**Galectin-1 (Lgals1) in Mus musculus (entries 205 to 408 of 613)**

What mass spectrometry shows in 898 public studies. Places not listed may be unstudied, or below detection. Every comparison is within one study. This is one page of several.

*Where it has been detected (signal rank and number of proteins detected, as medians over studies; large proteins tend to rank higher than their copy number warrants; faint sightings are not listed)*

  large intestine [rank 610 of 7300 (1 study)]
  spermatogonia [rank 560 of 5900 (2 studies, 260 to 860)]
  bEnd.3 cells [rank 550 of 5300 (2 studies, 520 to 590)]
  cortical cultures [rank 390 of 2700 (2 studies, 330 to 460)]
  pre-B cells [rank 420 of 3000 (2 studies, 270 to 560)]
  embryonic heart ventricle [rank 180 of 500 (1 study)]
  lymph node T cells [rank 660 of 7000 (1 study)]
  jejunum [rank 530 of 4500 (4 studies, 170 to 1700)]
  cerebrospinal fluid [rank 260 of 1100 (7 studies, 200 to 340)]
  amniotic fluid [rank 180 of 530 (1 study)]
  hepatocellular carcinoma tumor [rank 260 of 1100 (1 study)]
  cornea [rank 240 of 880 (1 study)]
  cornea (Mus musculus with Homo sapiens) [rank 230 of 830 (1 study)]
  bone marrow neutrophils [rank 510 of 3700 (4 studies, 220 to 1800)]
  distal colon [rank 670 of 6000 (1 study)]
  seminal vesicle [rank 210 of 560 (1 study)]
  neural stem cells [rank 520 of 3600 (4 studies, 83 to 2100)]
  efferent mesenteric lymph [rank 170 of 350 (1 study)]
  synovial fluid [rank 400 of 2000 (1 study)]
  heart infarct border zone [rank 500 of 2900 (1 study)]
  kidney [rank 640 of 4800 (28 studies, middle half 480 to 1000)]
  liver endothelial cells [rank 590 of 4100 (1 study)]
  lung tumor [rank 660 of 5000 (2 studies, 150 to 1200)]
  neocortex [rank 680 of 5100 (1 study)]
  suprachiasmatic nucleus [rank 360 of 1500 (1 study)]
  cardiac endothelial cells [rank 440 of 2100 (1 study)]
  proximal colon [rank 750 of 5900 (1 study)]
  submandibular gland [rank 610 of 3900 (1 study)]
  astrocytes [rank 810 of 6800 (2 studies, 20 to 1600)]
  urine [rank 250 of 610 (3 studies, 130 to 440)]
  mesangial cells [rank 630 of 3500 (1 study)]
  tail tendon [rank 520 of 2300 (1 study)]
  Th17 cells [rank 730 of 4600 (2 studies, 220 to 1300)]
  corpus callosum [rank 780 of 5100 (2 studies, 500 to 1100)]
  naive CD8+ T cells [rank 760 of 4700 (2 studies, 670 to 850)]
  hippocampal neurons [rank 950 of 7300 (2 studies, 500 to 1400)]
  cardiomyocytes [rank 460 of 1600 (4 studies, 310 to 540)]
  bone marrow stromal cells [rank 330 of 800 (1 study)]
  ileum (Mus musculus with Schistosoma mansoni) [rank 380 of 1100 (1 study)]
  hematopoietic stem cells [rank 460 of 1500 (3 studies, 450 to 820)]
  small intestine [rank 930 of 6000 (2 studies, 530 to 1300)]
  bronchoalveolar lavage fluid [rank 530 of 1900 (2 studies, 370 to 690)]
  lens [rank 680 of 3100 (2 studies, 660 to 700)]
  J774A.1 cells (Mus musculus with Mycobacterium smegmatis) [rank 260 of 430 (1 study)]
  PMJ2-R cells [rank 250 of 370 (1 study)]
  lung neutrophils [rank 820 of 4000 (2 studies, 540 to 1100)]
  glomerulus [rank 900 of 4200 (5 studies, 300 to 2200)]
  spermatocytes [rank 1200 of 7000 (1 study)]
  oocytes [rank 640 of 2000 (3 studies, 480 to 940)]
  hippocampal slice culture [rank 600 of 1800 (1 study)]
  MH22a cells [rank 1200 of 6300 (1 study)]
  blood plasma [rank 460 of 960 (5 studies, 180 to 600)]
  microglia [rank 1100 of 5200 (9 studies, middle half 380 to 1800)]
  blood myeloid cells [rank 1200 of 6000 (1 study)]
  kidney tubules [rank 1200 of 6100 (2 studies, 1100 to 1400)]
  liver [rank 1200 of 4800 (86 studies, middle half 720 to 1600)]
  kidney (Mus musculus with Mouse kidney parvovirus) [rank 760 of 2100 (1 study)]
  trachea [rank 600 of 1300 (1 study)]
  pancreatic islets [rank 1300 of 5700 (6 studies, 300 to 4000)]
  kidney glomerulus [rank 1600 of 8800 (1 study)]
  skeletal muscle fibers [rank 730 of 1700 (2 studies, 670 to 800)]
  Th2 cells [rank 1500 of 7200 (2 studies, 150 to 2900)]
  right atrium [rank 1300 of 5500 (2 studies, 220 to 2500)]
  cerebral cortex [rank 1300 of 4800 (14 studies, middle half 850 to 1500)]
  marginal zone B cells [rank 1300 of 4900 (1 study)]
  kidney cortex [rank 750 of 1700 (1 study)]
  splenic marginal zone B cells [rank 1300 of 4900 (1 study)]
  B cells [rank 1400 of 6000 (3 studies, 1000 to 2600)]
  gastruloids [rank 1300 of 5000 (1 study)]
  cecal submucosal edema [rank 850 of 2100 (1 study)]
  glomeruli [rank 1800 of 9700 (1 study)]
  round spermatids [rank 1500 of 6100 (2 studies, 210 to 2700)]
  brainstem [rank 1300 of 5000 (2 studies, 1100 to 1600)]
  podocytes [rank 1400 of 5500 (2 studies, 610 to 2200)]
  forebrain [rank 1300 of 4700 (2 studies, 1200 to 1400)]
  retina [rank 1300 of 4400 (11 studies, middle half 1100 to 1800)]
  neural retina [rank 1500 of 6200 (2 studies, 1100 to 2000)]
  cerebellum [rank 1200 of 3600 (11 studies, middle half 720 to 1600)]
  embryonic stem cells [rank 1400 of 5000 (23 studies, middle half 910 to 1600)]
  gastric epithelial cells [rank 1300 of 4400 (1 study)]
  saliva [rank 1000 of 2700 (1 study)]
  cortical thymic epithelial cells [rank 1100 of 2900 (1 study)]
  ileum [rank 820 of 1600 (3 studies, 410 to 920)]
  spleen B cells [rank 1600 of 5900 (2 studies, 1100 to 2100)]
  brain [rank 1500 of 5100 (41 studies, middle half 990 to 2200)]
  alveolar type 2 cells [rank 1300 of 3700 (1 study)]
  embryo [rank 1600 of 5700 (1 study)]
  nucleus accumbens [rank 1600 of 5400 (1 study)]
  head [rank 1700 of 5800 (1 study)]
  hippocampus [rank 1400 of 4300 (38 studies, middle half 1100 to 2100)]
  ventral tegmental area [rank 1300 of 3200 (1 study)]
  cultured hippocampal neurons [rank 1500 of 4400 (1 study)]
  retinal progenitor cells [rank 1600 of 4700 (1 study)]
  left atrium [rank 1700 of 5300 (2 studies, 200 to 3200)]
  ventral mesencephalon [rank 920 of 1500 (1 study)]
  cortex [rank 1400 of 3400 (4 studies, 580 to 1700)]
  primary hepatocytes [rank 1700 of 4900 (2 studies, 700 to 2700)]
  prefrontal cortex [rank 1800 of 5600 (4 studies, 1200 to 2600)]
  sperm [rank 1600 of 4200 (3 studies, 1100 to 1600)]
  frontal cortex [rank 1900 of 5400 (2 studies, 1700 to 2100)]
  activated B cells [rank 2400 of 7800 (2 studies, 2000 to 2700)]
  olfactory bulb [rank 2000 of 5200 (2 studies, 1600 to 2300)]
  colon epithelial cells [rank 2100 of 5800 (4 studies, 20 to 3200)]
  intestinal crypts [rank 1700 of 3800 (2 studies, 840 to 2600)]
  posterior presomitic mesoderm [rank 2400 of 7400 (1 study)]
  motor cortex [rank 1300 of 2100 (1 study)]
  mini-oocytes [rank 2400 of 6000 (1 study)]
  dentate gyrus [rank 1900 of 3800 (2 studies, 1900 to 2000)]
  thalamus [rank 2900 of 8800 (1 study)]
  hepatocytes [rank 2700 of 6600 (3 studies, 270 to 3400)]
  hypothalamus [rank 2600 of 6200 (6 studies, 1200 to 3800)]
  cortical neurons [rank 2500 of 5800 (6 studies, 1200 to 4000)]
  anterior presomitic mesoderm [rank 2900 of 7500 (1 study)]
  embryonic cerebral cortex [rank 2600 of 6200 (2 studies, 2200 to 3100)]
  somites [rank 2900 of 7500 (1 study)]
  naive CD4+ T cells [rank 2100 of 3800 (3 studies, 370 to 2200)]
  hippocampal graft (Homo sapiens with Mus musculus) [rank 3000 of 7600 (1 study)]
  striatum [rank 2800 of 6100 (4 studies, 2200 to 5100)]
  morula [rank 2300 of 3300 (1 study)]
  activated CD4+ T cells [rank 3000 of 4600 (2 studies, 2800 to 3200)]
  intestinal epithelial cells [rank 3800 of 7300 (1 study)]

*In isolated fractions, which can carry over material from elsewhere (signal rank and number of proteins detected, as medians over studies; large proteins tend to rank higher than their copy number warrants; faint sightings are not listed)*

  iKras PDAC cells, OOPS organic phase [rank 3 of 2600 (1 study)]
  MC38 cells, culture medium [rank 5 of 1800 (1 study)]
  mast cells, secretome [rank 3 of 340 (1 study)]
  C2C12 cells, cytoplasm [rank 16 of 6900 (1 study)]
  dental epithelium, nucleus [rank 10 of 2000 (1 study)]
  9091 pancreatic cancer cells, culture medium [rank 13 of 2700 (1 study)]
  hepatic stellate cells, cytosol [rank 15 of 3100 (1 study)]
  embryonic fibroblasts, culture medium [rank 13 of 2300 (2 studies, 4 to 22)]
  mast cell intracellular traps, secretome [rank 8 of 440 (1 study)]
  E0771 LM2 cells, plasma membrane [rank 24 of 3300 (1 study)]
  gonadal white adipocytes, culture medium [rank 38 of 6900 (1 study)]
  astrocytes, culture medium [rank 28 of 3400 (1 study)]
  cancer-associated fibroblasts, culture medium [rank 29 of 3400 (1 study)]
  primary myoblasts, cytoplasm [rank 31 of 3800 (1 study)]
  brain endothelial cells, extracellular vesicles [rank 38 of 4900 (1 study)]
  Tm1 cells, culture medium [rank 20 of 940 (1 study)]
  bone marrow-derived macrophages, culture medium [rank 26 of 1200 (1 study)]
  K7M2 cells, extracellular vesicles [rank 21 of 700 (1 study)]
  iKras PDAC cells, RNA-bound proteins (OOPS interface) [rank 38 of 2200 (1 study)]
  pancreatic cancer cells, culture medium [rank 44 of 2800 (1 study)]
  4T1 cells, small extracellular vesicles [rank 51 of 3300 (2 studies, 38 to 64)]
  Melan-a cells, culture medium [rank 27 of 850 (1 study)]
  Matrigel, extracellular matrix [rank 20 of 460 (1 study)]
  cytotoxic T cells, culture medium [rank 30 of 1000 (1 study)]
  small intestinal epithelial cells, cytosol [rank 67 of 4900 (1 study)]
  C2C12 myotubes, culture medium [rank 35 of 1200 (1 study)]
  bone marrow, cytoplasm [rank 86 of 7300 (1 study)]
  bone marrow, membranes [rank 95 of 8500 (1 study)]
  4T1 cells, extracellular vesicles [rank 35 of 1100 (1 study)]
  fibroblasts, culture medium [rank 48 of 1900 (2 studies, 27 to 68)]
  8661 pancreatic cancer cells, culture medium [rank 58 of 2600 (1 study)]
  cultured cancer cell lines, extracellular vesicles [rank 44 of 1400 (1 study)]
  MH-S cells, extracellular vesicles [rank 79 of 4300 (1 study)]
  hepatocytes, culture medium [rank 46 of 1400 (1 study)]
  pancreatic cancer cell lines, culture medium [rank 34 of 650 (1 study)]
  lung, nuclear extract [rank 120 of 7400 (1 study)]
  hepatic stellate cells, membranes [rank 89 of 3900 (1 study)]
  brain endothelial cells, culture medium [rank 67 of 2000 (1 study)]
  dermal fibroblasts, culture medium [rank 35 of 510 (3 studies, 18 to 57)]
  C2C12 cells, nucleus [rank 120 of 5800 (1 study)]
  skeletal muscle, soluble fraction [rank 88 of 3100 (1 study)]
  embryonic fibroblasts, cytoplasm [rank 77 of 2000 (1 study)]
  induced regulatory T cells, cell surface [rank 89 of 2400 (1 study)]
  mesothelial cells, cytosol [rank 120 of 4200 (1 study)]
  bone marrow-derived macrophages, extracellular vesicles [rank 55 of 830 (1 study)]
  tail tendon, soluble fraction [rank 100 of 2600 (1 study)]
  dental epithelium, cytoplasm [rank 57 of 790 (1 study)]
  adipocytes, extracellular vesicles [rank 89 of 1800 (1 study)]
  embryonic fibroblasts, membranes [rank 130 of 3700 (1 study)]
  Engelbreth-Holm-Swarm sarcoma, extracellular matrix [rank 89 of 1600 (1 study)]
  reprogrammed hepatocytes, culture medium [rank 96 of 1700 (1 study)]
  Neuro-2a cells, soluble fraction [rank 88 of 1300 (1 study)]
  pancreatic stellate cells, culture medium [rank 41 of 260 (1 study)]
  kidney, nuclear extract [rank 220 of 7200 (1 study)]
  cytotoxic T cells, extracellular vesicles [rank 88 of 1100 (2 studies, 85 to 90)]
  67NR cells, extracellular vesicles [rank 67 of 510 (1 study)]
  triceps brachii muscle, soluble fraction [rank 82 of 720 (1 study)]
  skeletal muscle, cytosol [rank 120 of 1500 (1 study)]
  blood serum, VLDL [rank 100 of 960 (1 study)]
  GT1-7 cells, mitochondria [rank 210 of 3400 (1 study)]
  4T1 cells, big extracellular vesicles [rank 88 of 620 (1 study)]
  bone marrow neutrophils, neutrophil extracellular traps (Mus musculus with SFTS virus) [rank 260 of 4200 (1 study)]
  GT1-7 cells, light organelle pellet [rank 240 of 3500 (1 study)]
  T-cell blasts, T-cell immunological synaptosomes [rank 240 of 3300 (1 study)]
  tail tendon, high salt/SDS extract [rank 140 of 1100 (1 study)]
  bone marrow neutrophils, neutrophil extracellular traps [rank 290 of 4600 (1 study)]
  Renca cells, extracellular vesicles [rank 120 of 840 (1 study)]
  4T1 cells, microvesicles [rank 92 of 460 (1 study)]
  RAW264.7 cells, extracellular vesicles [rank 140 of 930 (1 study)]
  lung, insoluble fraction [rank 210 of 2000 (1 study)]
  3T3-J2 fibroblasts, culture medium [rank 170 of 1100 (1 study)]
  dermal microvascular endothelial cells, extracellular vesicles [rank 300 of 3300 (1 study)]
  pancreatic cancer cells, cell surface [rank 130 of 590 (1 study)]
  small intestinal epithelial cells, membranes [rank 460 of 6400 (1 study)]
  blood serum, LDL [rank 120 of 400 (1 study)]
  heart, membranes [rank 390 of 3800 (2 studies, 320 to 450)]
  pancreas, soluble fraction [rank 400 of 4000 (1 study)]
  cortical cultures, culture medium (Mus musculus with Human alphaherpesvirus 1) [rank 330 of 2600 (1 study)]
  C2C12 cells, extracellular vesicles [rank 150 of 540 (1 study)]
  T-cell blasts, exosomes [rank 370 of 3100 (1 study)]
  pancreas, extracellular matrix-enriched fraction [rank 240 of 1200 (1 study)]
  embryonic stem cells, cytosol [rank 400 of 3300 (1 study)]
  brain microvessels, microvascular fragments [rank 670 of 9100 (1 study)]